== Proteins secreted by primary human dermal fibroblasts into serum-free medium ==

Primary fibroblasts grown out of human skin biopsies were kept confluent in serum-free medium, and the proteins they released into the supernatant were collected and identified. Dermal fibroblasts are the main producers of the skin's extracellular matrix, which includes fibrillar collagens, fibronectin, proteoglycans and fibrillin. This page describes the untreated cultures.

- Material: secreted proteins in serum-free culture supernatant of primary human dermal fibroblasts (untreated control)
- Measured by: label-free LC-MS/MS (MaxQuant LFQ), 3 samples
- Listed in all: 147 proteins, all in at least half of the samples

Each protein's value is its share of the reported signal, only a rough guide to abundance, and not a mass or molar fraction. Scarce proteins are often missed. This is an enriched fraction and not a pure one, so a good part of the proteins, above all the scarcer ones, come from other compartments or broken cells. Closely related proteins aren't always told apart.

- COL1A1 – Collagen alpha-1(I) chain | 21%, known location: secreted and extracellular space
- COL1A2 – Collagen alpha-2(I) chain | 13%, known location: secreted and extracellular space
- FN1 – Fibronectin | 6.4%, known location: secreted and extracellular space
- COL3A1 – Collagen alpha-1(III) chain | 5.6%, known location: secreted and extracellular space
- SPARC – SPARC | 4%, known location: secreted and extracellular space
- TMSB4X – Thymosin beta-4 | 3.2%, known location: cytoplasm and cytoskeleton
- VIM – Vimentin | 2.7%, known location: cytoplasm and cytoskeleton
- FBN1 – Fibrillin-1 | 2.4%, known location: secreted and extracellular space
- FSTL1 – Follistatin-related protein 1 | 2.1%, known location: secreted
- THBS1 – Thrombospondin-1 | 1.6%, known location: secreted and cell surface
- CALU – Calumenin | 1.3%, known location: endoplasmic reticulum and Golgi
- B2M – Beta-2-microglobulin | 1.2%, known location: secreted and cell surface
- VCAN – Versican core protein | 1.2%, known location: secreted and extracellular space
- DCN – Decorin | 1.1%, known location: secreted and extracellular space
- TIMP1 – Metalloproteinase inhibitor 1 | 1.1%, known location: secreted
- COL12A1 – Collagen alpha-1(XII) chain | 0.84%, known location: secreted and extracellular space
- TMSB10 – Thymosin beta-10 | 0.83%, known location: cytoplasm and cytoskeleton
- LUM – Lumican | 0.8%, known location: secreted and extracellular space
- MMP2 – 72 kDa type IV collagenase | 0.79%, known location: secreted and extracellular space
- MMP1 – Interstitial collagenase | 0.78%, known location: secreted and extracellular space
- COMP – Cartilage oligomeric matrix protein | 0.76%, known location: secreted and extracellular space
- ACTB – Actin, cytoplasmic 1 | 0.74%, known location: cytoplasm and cytoskeleton
- COL5A1 – Collagen alpha-1(V) chain | 0.61%, known location: secreted and extracellular space
- CTSB – Cathepsin B | 0.61%, known location: lysosome and melanosome
- COL6A3 – Collagen alpha-3(VI) chain | 0.53%, known location: secreted and extracellular space
- IGFBP7 – Insulin-like growth factor-binding protein 7 | 0.51%, known location: secreted
- COL6A1 – Collagen alpha-1(VI) chain | 0.44%, known location: secreted and extracellular space
- TGFBI – Transforming growth factor-beta-induced protein ig-h3 | 0.44%, known location: secreted and extracellular space
- IGFBP6 – Insulin-like growth factor-binding protein 6 | 0.43%, known location: secreted
- PSAP – Prosaposin | 0.42%, known location: lysosome and secreted
- ECM1 – Extracellular matrix protein 1 | 0.41%, known location: secreted and extracellular space
- LAMC1 – Laminin subunit gamma-1 | 0.4%, known location: secreted and extracellular space
- TIMP2 – Metalloproteinase inhibitor 2 | 0.37%, known location: secreted
- C1S – Complement C1s subcomponent | 0.37%, known location: secreted and cell surface
- POSTN – Periostin | 0.36%, known location: Golgi and secreted
- PI16 – Peptidase inhibitor 16 | 0.34%, known location: secreted
- LGALS1 – Galectin-1 | 0.33%, known location: secreted and extracellular space
- PDIA3 – Protein disulfide-isomerase A3 | 0.33%, known location: endoplasmic reticulum and melanosome
- LTBP2 – Latent-transforming growth factor beta-binding protein 2 | 0.31%, known location: secreted and extracellular space
- NUCB1 – Nucleobindin-1 | 0.31%, known location: Golgi and cytoplasm
- UBA52/RPS27A/UBB/… – Ubiquitin-ribosomal protein eL40 fusion protein | 0.31%, known location: cytoplasm and nucleus
- SERPINE2 – Glia-derived nexin | 0.31%, known location: secreted and extracellular space
- FBLN1 – Fibulin-1 | 0.3%, known location: secreted and extracellular space
- IGFBP3 – Insulin-like growth factor-binding protein 3 | 0.28%, known location: secreted and nucleus
- CLU – Clusterin | 0.27%, known location: secreted and cytoplasm
- IGFBP4 – Insulin-like growth factor-binding protein 4 | 0.26%, known location: secreted
- YWHAZ – 14-3-3 protein zeta/delta | 0.25%, known location: cytoplasm and melanosome
- FLNA – Filamin-A | 0.23%, known location: cytoplasm and cell cortex
- ITGBL1 – Integrin beta-like protein 1 | 0.23%, known location: secreted
- ALDOA – Fructose-bisphosphate aldolase A | 0.23%, known location: cytoplasm and myofibril
- TPI1 – Triosephosphate isomerase | 0.22%, known location: cytoplasm
- RCN1 – Reticulocalbin-1 | 0.21%, known location: endoplasmic reticulum
- BGN – Biglycan | 0.2%, known location: secreted and extracellular space
- SOD1 – Superoxide dismutase [Cu-Zn] | 0.2%, known location: cytoplasm and nucleus
- TXN – Thioredoxin | 0.2%, known location: nucleus and cytoplasm
- PFN1 – Profilin-1 | 0.2%, known location: cytoplasm and cytoskeleton
- SH3BGRL3 – SH3 domain-binding glutamic acid-rich-like protein 3 | 0.19%, known location: cytoplasm and cytosol
- CALM3/CALM2/CALM1/… – Calmodulin-3 | 0.19%, known location: cytoplasm and cytoskeleton
- PPIA – Peptidyl-prolyl cis-trans isomerase A | 0.18%, known location: cytoplasm and secreted
- CFL1 – Cofilin-1 | 0.18%, known location: nucleus and cytoplasm
- KRT16 – Keratin, type I cytoskeletal 16 | 0.18%, seen in 2 of 3
- ANXA2/ANXA2P2 – Annexin A2 | 0.14%, known location: secreted and extracellular space
- CTSL – Procathepsin L | 0.14%, known location: lysosome and apical cell membrane
- MT2A/MT1X/MT1G – Metallothionein-2 | 0.14%
- TPM4 – Tropomyosin alpha-4 chain | 0.13%, known location: cytoplasm and cytoskeleton
- THBS2 – Thrombospondin-2 | 0.13%
- ACTN4 – Alpha-actinin-4 | 0.12%, known location: nucleus and cytoplasm
- HSPG2 – Basement membrane-specific heparan sulfate proteoglycan core protein | 0.12%, known location: secreted and extracellular space
- ACTA1/ACTC1/ACTG2/… – Actin, alpha skeletal muscle | 0.12%, known location: cytoplasm and cytoskeleton
- COL6A2 – Collagen alpha-2(VI) chain | 0.11%, known location: secreted and extracellular space
- MSN – Moesin | 0.11%, known location: cell membrane and cytoplasm
- HSPA8 – Heat shock cognate 71 kDa protein | 0.11%, known location: cytoplasm and melanosome
- C1R – Complement C1r subcomponent | 0.11%, known location: secreted and cell surface
- SERPINH1 – Serpin H1 | 0.11%, known location: endoplasmic reticulum
- CST3 – Cystatin-C | 0.11%, known location: secreted
- COL5A2 – Collagen alpha-2(V) chain | 0.11%, known location: secreted and extracellular space
- PCOLCE – Procollagen C-endopeptidase enhancer 1 | 0.1%, known location: secreted
- BASP1 – Brain acid soluble protein 1 | 0.1%, known location: cell membrane and cell projection
- LMNA – Prelamin-A/C | 0.1%, known location: nucleus and nucleoplasm
- DBI – Acyl-CoA-binding protein | 0.1%, known location: endoplasmic reticulum and Golgi
- S100A4 – Protein S100-A4 | 0.1%, known location: secreted and nucleus
- MARCKS – Myristoylated alanine-rich C-kinase substrate | 0.1%, known location: cell membrane and cytoplasm
- PKM – Pyruvate kinase PKM | 0.098%, known location: cytoplasm and nucleus
- PPIB – Peptidyl-prolyl cis-trans isomerase B | 0.093%, known location: virion and endoplasmic reticulum
- PRDX1 – Peroxiredoxin-1 | 0.089%, known location: cytoplasm and melanosome
- LAMA4 – Laminin subunit alpha-4 | 0.089%, known location: secreted and extracellular space
- PEBP1 – Phosphatidylethanolamine-binding protein 1 | 0.087%, known location: cytoplasm
- GSN – Gelsolin | 0.086%, seen in 2 of 3, known location: cytoplasm and cytoskeleton
- EEF1A1/EEF1A1P5 – Elongation factor 1-alpha 1 | 0.085%, known location: cytoplasm and nucleus
- NPC2 – NPC intracellular cholesterol transporter 2 | 0.084%, known location: secreted and endoplasmic reticulum
- CTHRC1 – Collagen triple helix repeat-containing protein 1 | 0.079%, known location: secreted and extracellular space
- QSOX1 – Sulfhydryl oxidase 1 | 0.079%, known location: Golgi and secreted
- SLC25A6/SLC25A4/SLC25A5/… – ADP/ATP translocase 3 | 0.074%, known location: mitochondrion and membrane
- PGAM1 – Phosphoglycerate mutase 1 | 0.071%
- LAMB1 – Laminin subunit beta-1 | 0.071%, known location: secreted and extracellular space
- MFAP5 – Microfibrillar-associated protein 5 | 0.067%, known location: secreted and extracellular space
- MAP4 – Microtubule-associated protein 4 | 0.067%, known location: cytoplasm and cytoskeleton
- ENO1 – Alpha-enolase | 0.066%, known location: cytoplasm and cell membrane
- CD44 – CD44 antigen | 0.065%, known location: cell membrane and cell projection
- TUBA1B/TUBA1A/TUBA1C/… – Tubulin alpha-1B chain | 0.06%, known location: cytoplasm and cytoskeleton
- UCHL1 – Ubiquitin carboxyl-terminal hydrolase isozyme L1 | 0.059%, known location: cytoplasm and endoplasmic reticulum
- H2BC13/H2BC14/H2BC15/… – Histone H2B type 1-L | 0.059%, known location: nucleus and chromosome
- CALD1 – Caldesmon | 0.059%, known location: cytoplasm and cytoskeleton
- CSTB – Cystatin-B | 0.058%, known location: cytoplasm and nucleus
- GRN – Progranulin | 0.057%, known location: secreted and lysosome
- ATP5F1B – ATP synthase F(1) complex subunit beta, mitochondrial | 0.055%, known location: mitochondrion
- TXNDC5 – Thioredoxin domain-containing protein 5 | 0.054%, known location: endoplasmic reticulum
- FKBP1A – Peptidyl-prolyl cis-trans isomerase FKBP1A | 0.054%, known location: cytoplasm and cytosol
- CTSZ – Cathepsin Z | 0.053%, known location: lysosome
- PTX3 – Pentraxin-related protein PTX3 | 0.052%, known location: secreted
- FBLN2 – Fibulin-2 | 0.05%, known location: secreted and extracellular space
- MIA3 – Transport and Golgi organization protein 1 homolog | 0.046%, seen in 2 of 3, known location: endoplasmic reticulum
- TNXB – Tenascin-X | 0.046%, known location: secreted and extracellular space
- ACTN1 – Alpha-actinin-1 | 0.046%, known location: cytoplasm and cytoskeleton
- PARK7 – Parkinson disease protein 7 | 0.045%, known location: cell membrane and cytoplasm
- LASP1 – LIM and SH3 domain protein 1 | 0.045%, known location: cytoplasm and cell cortex
- CCN2 – CCN family member 2 | 0.043%, known location: secreted and extracellular space
- SERPINE1 – Plasminogen activator inhibitor 1 | 0.043%, known location: secreted
- MDH1 – Malate dehydrogenase, cytoplasmic | 0.042%, known location: cytoplasm and cytosol
- EIF5A/EIF5A2 – Eukaryotic translation initiation factor 5A-1 | 0.041%, known location: cytoplasm and nucleus
- S100A11 – Protein S100-A11 | 0.041%, seen in 2 of 3, known location: cytoplasm and nucleus
- H4C1 – Histone H4 | 0.039%, known location: nucleus and chromosome
- CCDC80 – Coiled-coil domain-containing protein 80 | 0.038%, known location: secreted and extracellular space
- FLNC – Filamin-C | 0.037%, known location: cytoplasm and membrane
- YWHAG – 14-3-3 protein gamma | 0.036%, known location: cytoplasm and cytosol
- TAGLN – Transgelin | 0.034%, known location: cytoplasm
- SERPINF1 – Pigment epithelium-derived factor | 0.033%, seen in 2 of 3, known location: secreted and melanosome
- H2AC14/H2AC12/H2AJ/… – Histone H2A type 1-J | 0.028%, known location: nucleus and chromosome
- TUBB4B/TUBB4A – Tubulin beta-4B chain | 0.026%, known location: cytoplasm and cytoskeleton
- AEBP1 – Adipocyte enhancer-binding protein 1 | 0.024%, seen in 2 of 3, known location: secreted and cytoplasm
- DPT – Dermatopontin | 0.021%, known location: secreted and extracellular space
- LTBP1 – Latent-transforming growth factor beta-binding protein 1 | 0.021%, seen in 2 of 3, known location: secreted and extracellular space
- RPS20 – Small ribosomal subunit protein uS10 | 0.021%, seen in 2 of 3, known location: cytoplasm
- VDAC1 – Non-selective voltage-gated ion channel VDAC1 | 0.02%, seen in 2 of 3, known location: mitochondrion and cell membrane
- PLEC – Plectin | 0.02%, seen in 2 of 3, known location: cytoplasm and cytoskeleton
- CLSTN1 – Calsyntenin-1 | 0.018%, seen in 2 of 3, known location: postsynaptic cell membrane and endoplasmic reticulum
- LDHA – L-lactate dehydrogenase A chain | 0.016%, seen in 2 of 3, known location: cytoplasm
- NID1 – Nidogen-1 | 0.013%, known location: secreted and extracellular space
- CCN3 – CCN family member 3 | 0.013%, known location: secreted and cytoplasm
- CCN1 – CCN family member 1 | 0.013%, seen in 2 of 3, known location: secreted
- HSP90AB1/HSP90AA1 – Heat shock protein HSP 90-beta | 0.0084%, seen in 2 of 3, known location: cytoplasm and melanosome
- RCN3 – Reticulocalbin-3 | 0.0078%, seen in 2 of 3, known location: endoplasmic reticulum
- CD109 – CD109 antigen | 0.0078%, seen in 2 of 3, known location: cell membrane
- CTSK – Cathepsin K | 0.0071%, seen in 2 of 3, known location: lysosome and secreted
- PGK1 – Phosphoglycerate kinase 1 | 0.0057%, seen in 2 of 3, known location: cytoplasm and cytosol
- YWHAQ – 14-3-3 protein theta | 0.0057%, seen in 2 of 3, known location: cytoplasm
- WARS1 – Tryptophan--tRNA ligase, cytoplasmic | 0.0053%, seen in 2 of 3, known location: cytoplasm

The fibrillar collagen I chains dominate the list, followed by fibronectin, collagen III and SPARC, with fibrillin-1 also among the most abundant, which is the expected output of matrix-producing fibroblasts. Matrix-modifying enzymes and their inhibitors, such as MMP1, MMP2, TIMP1 and TIMP2, are also prominent, along with small leucine-rich proteoglycans such as decorin and lumican. Cytoplasmic proteins such as vimentin, actin and thymosin beta-4 are present too and most likely come from some cell turnover or lysis in culture.